Homo sapiens HPD, 4-hydroxyphenylpyruvate dioxygenase

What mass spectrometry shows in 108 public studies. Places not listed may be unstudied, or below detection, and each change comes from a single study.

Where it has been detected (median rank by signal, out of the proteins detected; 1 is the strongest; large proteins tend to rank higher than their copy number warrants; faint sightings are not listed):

primary hepatocytes: #75 of 4900 (3 studies, 53 to 85)
liver: #98 of 4700 (21 studies, middle half 81 to 140)
hepatocytes: #100 of 3500 (7 studies, 66 to 170)
bile: #98 of 2000 (2 studies, 91 to 100)
hepatocyte spheroids: #130 of 3200 (3 studies, 44 to 270)
lens: #74 of 880 (2 studies, 50 to 98)
liver spheroids: #170 of 3700 (2 studies, 91 to 240)
H1944 cells: #160 of 2700 (1 study)
kidney tubulointerstitium: #380 of 6800 (1 study)
C3A cells: #310 of 3400 (1 study)
HepaRG cells: #260 of 2200 (3 studies, 250 to 270)
liver microtissues: #240 of 1300 (1 study)
HepAD38 cells: #520 of 4400 (1 study)
metastatic pancreatic ductal adenocarcinoma tumor: #680 of 7000 (1 study)
kidney cortex: #660 of 4600 (2 studies, 340 to 980)
kidney: #560 of 2500 (9 studies, middle half 480 to 660)
Huh1 cells: #860 of 5900 (2 studies, 800 to 910)
tubulointerstitium: #400 of 1300 (1 study)
kidney tubules: #810 of 5000 (1 study)
glomerulus: #600 of 2500 (2 studies, 400 to 810)
HepG2 cells: #990 of 6400 (18 studies, middle half 670 to 1300)
blood: #380 of 950 (1 study)
vitreous humor: #360 of 540 (1 study)
VL-17A cells: #1300 of 6100 (1 study)
anterior lens capsule: #1300 of 5500 (1 study)
liver metastasis: #1500 of 7000 (1 study)
surgical drain fluid: #770 of 1700 (1 study)
CD4+CCR6+ T cells: #1300 of 5000 (1 study)
blood plasma: #580 of 840 (1 study)
A549-ACE2 cells (Homo sapiens with Severe acute respiratory syndrome coronavirus 2): #2000 of 6300 (1 study)
A549-ACE2 cells: #2200 of 6300 (1 study)
urine: #1300 of 2200 (5 studies, 810 to 1600)
myocardium: #2300 of 6000 (1 study)
OV81.2 cells: #2800 of 7200 (1 study)
bile duct: #2700 of 4600 (1 study)
LS174T cells: #4100 of 6000 (1 study)
BT-549 cells: #4700 of 7000 (1 study)
OV231 cells: #4900 of 7200 (1 study)
OVCAR-3 cells: #5000 of 7300 (1 study)
PANC-1 cells: #5900 of 8600 (1 study)

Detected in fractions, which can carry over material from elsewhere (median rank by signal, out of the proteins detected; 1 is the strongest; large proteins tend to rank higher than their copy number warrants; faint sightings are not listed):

primary hepatocytes, culture medium: #38 of 870 (1 study)
liver, S9 fraction: #67 of 850 (1 study)
liver, RIPA-soluble fraction: #120 of 2200 (1 study)
liver, low-speed pellet: #240 of 3600 (1 study)
liver, mitochondria: #93 of 520 (1 study)
HepaRG cells, culture medium: #110 of 640 (1 study)
liver, microsomes: #290 of 3800 (1 study)
MDA-MB-231 cells, exosomes: #110 of 530 (1 study)
blood, depleted of abundant proteins: #190 of 710 (1 study)
HepG2 cells, culture medium: #260 of 1100 (1 study)
MRC-5 cells, extracellular vesicles: #230 of 830 (1 study)
liver, RIPA-insoluble fraction: #420 of 1600 (1 study)
MOLM-14 cells, extracellular vesicles: #850 of 2800 (1 study)

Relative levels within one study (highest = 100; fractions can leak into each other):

hepatocytes 100, Kupffer cells 3
HepG2 cells 100, HuH-1 cells 80, HuH-6 cells 12, Hep3B cells 11, down to HLF cells 1
HepG2 cells 100, K562 cells 1, RKO cells 1, U2OS cells 1, down to LNCaP cells 1
HepG2 cells 100, HuH-1 cells 80, Huh-6 cells 12, Hep3B cells 11, down to HLF cells 1

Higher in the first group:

human Ff-I01 iPSCs differentiated into hepatocyte-like cells in 2D culture | day 13 of differentiation vs day 0 iPSCs | 3.2x (n=3)
human Ff-I01 iPSCs differentiated into hepatocyte-like cells in 2D culture | day 21 of differentiation vs day 0 iPSCs | 44x (n=3)
fresh-frozen tumour tissue from patients with liver or bile duct cancers | hepatocellular carcinoma vs intrahepatic cholangiocarcinoma on normal liver | 10x (n=6)

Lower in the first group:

serum of patients with chronic hepatitis B | 78 weeks of antiviral treatment vs baseline | 2.9x (n=103)
human C3A hepatocellular carcinoma cells | 3D culture vs 2D culture | 2.8x (n=3)
culture medium of differentiated human HepaRG cells | 10 µM tebufenpyrad (24 h) vs DMSO solvent control | 1.7x (n=3)
differentiated human HepaRG hepatocyte-like cells | high-dose deoxynivalenol vs DMSO vehicle | 2.6x (n=4)
3D spheroids of primary human hepatocytes | two weeks vs one week in culture, untreated | 1.8x (n=3)
3D spheroids of primary human hepatocytes | serum-free substitute vs fetal bovine serum at seeding, 1 week culture | 2.2x (n=4)
3D spheroids of primary human hepatocytes | serum-free substitute vs fetal bovine serum at seeding, 2 weeks culture | 1.6x (n=4)
proliferative early-passage human IMR90 lung fibroblasts | Inflachromene (5 days) vs untreated | quantified only in untreated (n=3)
formalin-fixed paraffin-embedded kidney explant tissue from humans | diabetic kidney disease vs non-diseased kidney | 1.8x (n=5)
liver tissue from patients with hepatocellular carcinoma | hepatocellular carcinoma tumor vs adjacent non-tumor tissue | 6.6x (n=124)
liver tissue of hepatocellular carcinoma patients | hepatocellular carcinoma tumor vs matched adjacent non-tumor tissue | 6.9x (n=8)
formalin-fixed paraffin-embedded liver tissue from patients with hepatocellular carcinoma | lymphocyte-rich hepatocellular carcinoma vs adjacent normal tissue | 4.3x (n=13)
immune cell-depleted cell pellets (tumor, hepatocyte and stromal cells) from liver tissue of patients with hepatocellular carcinoma | hepatocellular carcinoma tumor vs adjacent non-tumorous liver | 7x (n=29)

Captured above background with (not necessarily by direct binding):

streptavidin pull-downs of biotinylated proteins from SGTA-knockout human HepG2 cells expressing BioID2 fusions | wild-type SGTA-BioID2 vs Myc-BioID2 | 2.8x (n=3)
streptavidin pull-downs of biotinylated proteins from SGTA-knockout human HepG2 cells expressing BioID2 fusions | substrate-binding mutant SGTA-BioID2 vs Myc-BioID2 | 2.2x (n=3)

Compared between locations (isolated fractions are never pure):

Homo sapiens | hepatic stellate cells vs hepatocytes | quantified only in Hepatocytes (n=3)
Homo sapiens | HepG2 cells vs PH5CH hepatocytes | 240x higher (n=3)
Homo sapiens | liver sinusoidal endothelial cells vs hepatocytes | quantified only in Hepatocytes (n=3)